Title: Protein content of mouse lung 1 day after pandemic H1N1 influenza infection (1 to 391 of 782)

Adult C57BL/6J mice were infected intranasally with 10^4 plaque-forming units of the 2009 pandemic H1N1 influenza strain A/California/04/2009. The right inferior lung lobe was collected one day later. Proteins were identified by label-free LC-MS/MS, and each one's share of spectra approximates its relative abundance.

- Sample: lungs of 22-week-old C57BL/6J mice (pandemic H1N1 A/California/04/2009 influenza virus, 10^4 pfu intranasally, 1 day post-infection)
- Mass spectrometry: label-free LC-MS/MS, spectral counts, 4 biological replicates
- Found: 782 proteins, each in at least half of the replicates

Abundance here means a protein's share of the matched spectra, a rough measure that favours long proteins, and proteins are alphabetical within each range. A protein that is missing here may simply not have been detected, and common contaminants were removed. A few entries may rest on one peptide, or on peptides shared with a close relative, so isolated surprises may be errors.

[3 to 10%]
Hemoglobin subunit alpha (Hba); Hemoglobin subunit beta-1 (Hbb-b1).

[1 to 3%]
Actin, cytoplasmic 1 (Actb/Actg1); Albumin (Alb); Carbonyl reductase [NADPH] 2 (Cbr2); Filamin-A (Flna); Moesin (Msn); Spectrin alpha chain, non-erythrocytic 1 (Sptan1).

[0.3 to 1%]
3-ketoacyl-CoA thiolase, mitochondrial (Acaa2); Alpha-actinin-1 (Actn1); Alpha-actinin-4 (Actn4); Aldehyde dehydrogenase 1A1 (Aldh1a1); Aldehyde dehydrogenase, mitochondrial (Aldh2); Fructose-bisphosphate aldolase A (Aldoa); Annexin A5 (Anxa5); Annexin A6 (Anxa6); Apolipoprotein A-I (Apoa1); ATP synthase F(1) complex subunit alpha, mitochondrial (Atp5f1a); ATP synthase F(1) complex catalytic subunit beta, mitochondrial (Atp5f1b).
Complement C3 (C3); Carbonic anhydrase 1 (Ca1); Carbonic anhydrase 2 (Ca2); Catalase (Cat); Carboxylesterase 1C (Ces1c); Clathrin heavy chain 1 (Cltc); Dihydropyrimidinase-related protein 2 (Dpysl2); Elongation factor 1-alpha 1 (Eef1a1); Alpha-enolase (Eno1); Fatty acid synthase (Fasn); Glyceraldehyde-3-phosphate dehydrogenase (Gapdh).
Gelsolin (Gsn); Glutathione S-transferase Mu 1 (Gstm1); High mobility group protein B1 (Hmgb1); Heterogeneous nuclear ribonucleoproteins A2/B1 (Hnrnpa2b1); Heat shock cognate 71 kDa protein (Hspa8); Indolethylamine N-methyltransferase (Inmt); L-lactate dehydrogenase A chain (Ldha); Prelamin-A/C (Lmna); Murinoglobulin-1 (Mug1); Myosin-11 (Myh11); Myosin-6 (Myh6).
Myosin-9 (Myh9); Protein disulfide-isomerase (P4hb); Protein disulfide-isomerase A3 (Pdia3); Pyruvate kinase PKM (Pkm); Peroxiredoxin-6 (Prdx6); Methanethiol oxidase (Selenbp1); Alpha-1-antitrypsin 1-1 (Serpina1a); Alpha-1-antitrypsin 1-4 (Serpina1d); Spectrin beta chain, non-erythrocytic 1 (Sptbn1); Transgelin-2 (Tagln2); Serotransferrin (Tf).
Transketolase (Tkt); Talin-1 (Tln1); Tropomyosin alpha-1 chain (Tpm1); Tubulin alpha-1A chain (Tuba1a); Tubulin beta-5 chain (Tubb5); Vinculin (Vcl); Transitional endoplasmic reticulum ATPase (Vcp); Vimentin (Vim); 14-3-3 protein zeta/delta (Ywhaz).

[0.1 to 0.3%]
Long-chain specific acyl-CoA dehydrogenase, mitochondrial (Acadl); Acetyl-CoA acetyltransferase, mitochondrial (Acat1); Angiotensin-converting enzyme (Ace); ATP-citrate synthase (Acly); Aconitate hydratase, mitochondrial (Aco2); Actin, aortic smooth muscle (Acta2); Actin, alpha cardiac muscle 1 (Actc1); Actin-related protein 2 (Actr2); Actin-related protein 3 (Actr3); Alcohol dehydrogenase class-3 (Adh5); Advanced glycosylation end product-specific receptor (Ager); Aldo-keto reductase family 1 member A1 (Akr1a1).
Aldo-keto reductase family 1 member B1 (Akr1b1); Ankyrin-1 (Ank1); Annexin A1 (Anxa1); Annexin A2 (Anxa2); Annexin A3 (Anxa3); Apolipoprotein A-IV (Apoa4); ADP-ribosylation factor 1 (Arf1/Arf3/Arf5); Rho GDP-dissociation inhibitor 1 (Arhgdia); Actin-related protein 2/3 complex subunit 2 (Arpc2); V-type proton ATPase catalytic subunit A (Atp6v1a); Flavin reductase (NADPH) (Blvrb); Bisphosphoglycerate mutase (Bpgm).
Carbonic anhydrase 3 (Ca3); Calreticulin (Calr); Adenylyl cyclase-associated protein 1 (Cap1); Caveolin-1 (Cav1); Cofilin-1 (Cfl1); Creatine kinase B-type (Ckb); Chloride intracellular channel protein 5 (Clic5); Calponin-1 (Cnn1); Coronin-1A (Coro1a); Coronin-1C (Coro1c); Ceruloplasmin (Cp); Citrate synthase, mitochondrial (Cs).
Cysteine and glycine-rich protein 1 (Csrp1); Cytochrome P450 2F2 (Cyp2f2); Desmin (Des); Dihydrolipoyl dehydrogenase, mitochondrial (Dld); Destrin (Dstn); Enoyl-CoA hydratase, mitochondrial (Echs1); Elongation factor 1-delta (Eef1d); Elongation factor 2 (Eef2); EH domain-containing protein 2 (Ehd2); Eukaryotic translation initiation factor 5A-1 (Eif5a); S-formylglutathione hydrolase (Esd); Electron transfer flavoprotein subunit alpha, mitochondrial (Etfa).
Ezrin (Ezr); Fibrinogen beta chain (Fgb); Fibrinogen gamma chain (Fgg); Fumarate hydratase, mitochondrial (Fh); Four and a half LIM domains protein 1 (Fhl1); Filamin-B (Flnb); Dimethylaniline monooxygenase [N-oxide-forming] 2 (Fmo2); Neutral alpha-glucosidase AB (Ganab); Rab GDP dissociation inhibitor beta (Gdi2); Glutamate dehydrogenase 1, mitochondrial (Glud1); Aspartate aminotransferase, mitochondrial (Got2); Glucose-6-phosphate isomerase (Gpi).
Glutathione peroxidase 1 (Gpx1); Glutathione S-transferase A3 (Gsta3); Glutathione S-transferase Mu 2 (Gstm2); Glutathione S-transferase omega-1 (Gsto1); Glutathione S-transferase P 1 (Gstp1); Histone H1.4 (H1-4); Histone H2B type 1-B (H2bc3/H2bc4/H2bc7/…); Histone H4 (H4c1); Hydroxyacyl-coenzyme A dehydrogenase, mitochondrial (Hadh); Heterogeneous nuclear ribonucleoprotein A1 (Hnrnpa1); Heterogeneous nuclear ribonucleoprotein A3 (Hnrnpa3); Heterogeneous nuclear ribonucleoprotein A/B (Hnrnpab).
Heterogeneous nuclear ribonucleoprotein D0 (Hnrnpd); Heterogeneous nuclear ribonucleoprotein K (Hnrnpk); Heterogeneous nuclear ribonucleoprotein U (Hnrnpu); Hemopexin (Hpx); 3-hydroxyacyl-CoA dehydrogenase type-2 (Hsd17b10); Heat shock protein HSP 90-alpha (Hsp90aa1); Heat shock protein HSP 90-beta (Hsp90ab1); Endoplasmin (Hsp90b1); Heat shock 70 kDa protein 4 (Hspa4); Heat shock protein beta-1 (Hspb1); 60 kDa heat shock protein, mitochondrial (Hspd1); Isocitrate dehydrogenase [NADP] cytoplasmic (Idh1).
Isocitrate dehydrogenase [NADP], mitochondrial (Idh2); Isocitrate dehydrogenase [NAD] subunit alpha, mitochondrial (Idh3a); Immunoglobulin heavy constant mu (Ighm); Inter alpha-trypsin inhibitor, heavy chain 4 (Itih4); Kininogen-1 (Kng1); Keratin, type I cytoskeletal 19 (Krt19); Keratin, type II cytoskeletal 7 (Krt7); Keratin, type II cytoskeletal 8 (Krt8); LIM and SH3 domain protein 1 (Lasp1); Plastin-2 (Lcp1); L-lactate dehydrogenase B chain (Ldhb); Lamin-B1 (Lmnb1).
Leukotriene A-4 hydrolase (Lta4h); Microtubule-associated protein 4 (Map4); Myoglobin (Mb); Malate dehydrogenase, cytoplasmic (Mdh1); Malate dehydrogenase, mitochondrial (Mdh2); NADP-dependent malic enzyme (Me1); Myosin-10 (Myh10); Myosin-14 (Myh14); Myosin regulatory light chain 12B (Myl12b); Myosin light polypeptide 6 (Myl6); Myosin regulatory light chain 2, atrial isoform (Myl7); Unconventional myosin-Ic (Myo1c).
Nucleosome assembly protein 1-like 1 (Nap1l1); Nucleolin (Ncl); LIM zinc-binding domain-containing Nebulette (Nebl); Na(+)/H(+) exchange regulatory cofactor NHE-RF2 (Nherf2); Nucleoside diphosphate kinase B (Nme2); Ornithine aminotransferase, mitochondrial (Oat); 2-oxoglutarate dehydrogenase complex component E1 (Ogdh); Succinyl-CoA:3-ketoacid coenzyme A transferase 1, mitochondrial (Oxct1); Polyadenylate-binding protein 1 (Pabpc1); PALM2-AKAP2 fusion protein (Pakap); Parkinson disease protein 7 homolog (Park7); Pyruvate carboxylase, mitochondrial (Pc).
Propionyl-CoA carboxylase beta chain, mitochondrial (Pccb); Phosphatidylethanolamine-binding protein 1 (Pebp1); Profilin-1 (Pfn1); Phosphoglycerate mutase 1 (Pgam1); 6-phosphogluconate dehydrogenase, decarboxylating (Pgd); Phosphoglycerate kinase 1 (Pgk1); Plasminogen (Plg); Plastin-3 (Pls3); Purine nucleoside phosphorylase (Pnp); NADPH--cytochrome P450 reductase (Por); Periostin (Postn); Peptidyl-prolyl cis-trans isomerase A (Ppia).
Peroxiredoxin-1 (Prdx1); Peroxiredoxin-2 (Prdx2); Periaxin (Prx); 26S proteasome non-ATPase regulatory subunit 2 (Psmd2); Proteasome activator complex subunit 1 (Psme1); Glycogen phosphorylase, brain form (Pygb); GTP-binding nuclear protein Ran (Ran); Ras-related protein Rap-1A (Rap1a/Rap1b); RNA-binding protein 3 (Rbm3); Radixin (Rdx); Large ribosomal subunit protein eL15 (Rpl15); Large ribosomal subunit protein uL30 (Rpl7).
Small ribosomal subunit protein uS2 (Rpsa); Protein S100-A9 (S100a9); Deoxynucleoside triphosphate triphosphohydrolase SAMHD1 (Samhd1); Uteroglobin (Scgb1a1); Septin-7 (Septin7); Alpha-1-antitrypsin 1-2 (Serpina1b); Serine protease inhibitor A3K (Serpina3k); Corticosteroid-binding globulin (Serpina6); Serpin B6 (Serpinb6); Antithrombin-III (Serpinc1); Pulmonary surfactant-associated protein A (Sftpa1); Band 3 anion transport protein (Slc4a1).
Alpha-synuclein (Snca); Superoxide dismutase [Mn], mitochondrial (Sod2); Extracellular superoxide dismutase [Cu-Zn] (Sod3); Spectrin alpha chain, erythrocytic 1 (Spta1); Stress-induced-phosphoprotein 1 (Stip1); Transgelin (Tagln); Transaldolase (Taldo1); Tight junction protein 1 (Tjp1); Triosephosphate isomerase (Tpi1); Tropomyosin alpha-4 chain (Tpm4); Translationally-controlled tumor protein (Tpt1); Transthyretin (Ttr).
Tubulin beta-4B chain (Tubb4b); Ubiquitin-like modifier-activating enzyme 1 (Uba1); WD repeat-containing protein 1 (Wdr1); Xanthine dehydrogenase/oxidase (Xdh); 14-3-3 protein beta/alpha (Ywhab); 14-3-3 protein epsilon (Ywhae); 14-3-3 protein gamma (Ywhag); 14-3-3 protein theta (Ywhaq); Zyxin (Zyx).

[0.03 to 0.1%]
Very long-chain specific acyl-CoA dehydrogenase, mitochondrial (Acadvl); Acetyl-CoA acetyltransferase, cytosolic (Acat2); Acyl-coenzyme A thioesterase 2, mitochondrial (Acot2); Acetyl-coenzyme A synthetase 2-like, mitochondrial (Acss1); Alpha-centractin (Actr1a); Alcohol dehydrogenase 1 (Adh1); Adenosylhomocysteinase (Ahcy); Alpha-2-HS-glycoprotein (Ahsg); Methylmalonate-semialdehyde/malonate-semialdehyde dehydrogenase [acylating], mitochondrial (Aldh6a1); Annexin A4 (Anxa4); Actin-related protein 2/3 complex subunit 4 (Arpc4); Acid ceramidase (Asah1); Bifunctional purine biosynthesis protein ATIC (Atic); ATP synthase peripheral stalk subunit OSCP, mitochondrial (Atp5po); Serine hydrolase BPHL (Bphl); Calnexin (Canx); F-actin-capping protein subunit alpha-2 (Capza2); T-complex protein 1 subunit beta (Cct2); T-complex protein 1 subunit epsilon (Cct5); Platelet glycoprotein 4 (Cd36); Cell division control protein 42 homolog (Cdc42); Cofilin-2 (Cfl2); Chitinase-3-like protein 1 (Chi3l1); Chloride intracellular channel protein 1 (Clic1); Chloride intracellular channel protein 4 (Clic4); Cytosolic non-specific dipeptidase (Cndp2).
Calponin-2 (Cnn2); Coactosin-like protein (Cotl1); Cysteine-rich protein 2 (Crip2); Catenin delta-1 (Ctnnd1); Src substrate cortactin (Cttn); NADH-cytochrome b5 reductase 3 (Cyb5r3); Cytochrome c, somatic (Cycs); Cytochrome P450 4B1 (Cyp4b1); DAZ-associated protein 1 (Dazap1); Drebrin-like protein (Dbnl); D-dopachrome decarboxylase (Ddt); Spliceosome RNA helicase Ddx39b (Ddx39b); Dihydrolipoyllysine-residue acetyltransferase component of pyruvate dehydrogenase complex, mitochondrial (Dlat); Dihydrolipoyllysine-residue succinyltransferase component of 2-oxoglutarate dehydrogenase complex, mitochondrial (Dlst); Aspartyl aminopeptidase (Dnpep); Dual specificity protein phosphatase 3 (Dusp3); Delta(3,5)-Delta(2,4)-dienoyl-CoA isomerase, mitochondrial (Ech1); Enoyl-CoA delta isomerase 1, mitochondrial (Eci1); Elongation factor 1-gamma (Eef1g); EH domain-containing protein 1 (Ehd1); EH domain-containing protein 4 (Ehd4); Eukaryotic translation initiation factor 4B (Eif4b); Eukaryotic translation initiation factor 4H (Eif4h); Echinoderm microtubule-associated protein-like 2 (Eml2); Fatty acid-binding protein, heart (Fabp3); Peptidyl-prolyl cis-trans isomerase FKBP1A (Fkbp1a).
RNA-binding protein FUS (Fus); Rab GDP dissociation inhibitor alpha (Gdi1); Retinoic acid-induced protein 3 (Gprc5a); Glutathione S-transferase A4 (Gsta4); Glutathione S-transferase theta-1 (Gstt1); Glycogenin-1 (Gyg1); Histone H1.0 (H1-0); GDH/6PGL endoplasmic bifunctional protein (H6pd); Trifunctional enzyme subunit alpha, mitochondrial (Hadha); Trifunctional enzyme subunit beta, mitochondrial (Hadhb); Adenosine 5'-monophosphoramidase HINT1 (Hint1); Histone H2A type 1-F (Hist1h2af/H2ac12/H2ac15/…); Heterogeneous nuclear ribonucleoproteins C1/C2 (Hnrnpc); Heterogeneous nuclear ribonucleoprotein H (Hnrnph1); Heterogeneous nuclear ribonucleoprotein M (Hnrnpm); Haptoglobin (Hp); 10 kDa heat shock protein, mitochondrial (Hspe1); Immunoglobulin kappa constant (Igkc); Ras GTPase-activating-like protein IQGAP1 (Iqgap1); Integrin beta-1 (Itgb1); Inter-alpha-trypsin inhibitor heavy chain H2 (Itih2); Inter-alpha-trypsin inhibitor heavy chain H3 (Itih3); Isovaleryl-CoA dehydrogenase, mitochondrial (Ivd); Keratin, type I cytoskeletal 18 (Krt18); Lysosome-associated membrane glycoprotein 2 (Lamp2); LIM and calponin homology domains-containing protein 1 (Limch1).
Lamin-B2 (Lmnb2); Lipoma-preferred partner homolog (Lpp); Lumican (Lum); Lysozyme C-2 (Lyz2); Amine oxidase [flavin-containing] B (Maob); C-1-tetrahydrofolate synthase, cytoplasmic (Mthfd1); Myosin light chain 4 (Myl4); Nascent polypeptide-associated complex subunit alpha, muscle-specific form (Naca); Nucleosome assembly protein 1-like 4 (Nap1l4); NAD(P)H-hydrate epimerase (Naxe); Puromycin-sensitive aminopeptidase (Npepps); Ig gamma-2A chain C region secreted form (P01864); Poly(rC)-binding protein 1 (Pcbp1); Protein disulfide-isomerase A4 (Pdia4); Protein disulfide-isomerase A6 (Pdia6); PDZ and LIM domain protein 1 (Pdlim1); Phosphoglucomutase-1 (Pgm1); Phosphopentomutase (Pgm2); Plectin (Plec); Peptidyl-prolyl cis-trans isomerase B (Ppib); Periplakin (Ppl); Protein phosphatase 1 regulatory subunit 12A (Ppp1r12a); Peroxiredoxin-5, mitochondrial (Prdx5); Proteasome subunit alpha type-1 (Psma1); Proteasome subunit alpha type-2 (Psma2); Proteasome subunit alpha type-3 (Psma3).
Proteasome subunit alpha type-7 (Psma7); Proteasome subunit beta type-1 (Psmb1); Proteasome subunit beta type-3 (Psmb3); Proteasome subunit beta type-4 (Psmb4); 26S proteasome non-ATPase regulatory subunit 7 (Psmd7); Polypyrimidine tract-binding protein 1 (Ptbp1); Paxillin (Pxn); Ras-related protein Rab-1B (Rab1b); Ras-related protein Rab-7a (Rab7a); Transforming protein RhoA (Rhoa); Ribonuclease inhibitor (Rnh1); Large ribosomal subunit protein eL13 (Rpl13); Large ribosomal subunit protein eL18 (Rpl18); Large ribosomal subunit protein uL24 (Rpl26); Large ribosomal subunit protein uL3 (Rpl3); Large ribosomal subunit protein uL4 (Rpl4); Large ribosomal subunit protein uL18 (Rpl5); Large ribosomal subunit protein eL6 (Rpl6); Large ribosomal subunit protein eL8 (Rpl7a); Large ribosomal subunit protein uL2 (Rpl8); Small ribosomal subunit protein uS19 (Rps15); Small ribosomal subunit protein eS17 (Rps17); Small ribosomal subunit protein uS13 (Rps18); Small ribosomal subunit protein uS7 (Rps5); Ras suppressor protein 1 (Rsu1); Protein S100-A11 (S100a11).
Protein S100-A6 (S100a6); Septin-11 (Septin11); Septin-2 (Septin2); Alpha-1-antitrypsin 1-3 (Serpina1c); Alpha-2-antiplasmin (Serpinf2); Protein SET (Set); Pulmonary surfactant-associated protein B (Sftpb); Vinexin (Sorbs3); Serine/arginine-rich splicing factor 3 (Srsf3); Lupus La protein homolog (Ssb); Heterogeneous nuclear ribonucleoprotein Q (Syncrip); Tight junction protein 2 (Tjp2); Tropomyosin beta chain (Tpm2); Tropomyosin alpha-3 chain (Tpm3); Tubulin polymerization-promoting protein family member 3 (Tppp3); Translocator protein (Tspo); Thiosulfate sulfurtransferase (Tst); Tubulin beta-4A chain (Tubb4a); Thioredoxin (Txn); Ubiquitin carboxyl-terminal hydrolase 5 (Usp5); Synaptic vesicle membrane protein VAT-1 homolog (Vat1); Vacuolar protein sorting-associated protein 35 (Vps35); Tryptophan--tRNA ligase, cytoplasmic (Wars1).

Blood proteins lead the list, with haemoglobin chains, albumin and serotransferrin near the top. Among the highest-ranked proteins are enzymes typical of airway club cells, such as carbonyl reductase 2 and aldehyde dehydrogenase 1A1, together with cytoskeletal proteins and smooth-muscle myosin-11. At this early time point the overall composition closely resembles uninfected lung.